Neurospora crassa NCU10467 – Replication factor C subunit 4 [A7UWD6]

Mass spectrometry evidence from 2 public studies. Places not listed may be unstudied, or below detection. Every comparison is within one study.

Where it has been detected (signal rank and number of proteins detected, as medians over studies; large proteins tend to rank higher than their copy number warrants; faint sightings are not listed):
conidia  #1900 of 3600 (1 study)
cultured cells  #2000 of 3600 (1 study)
mycelium  #2200 of 3600 (1 study)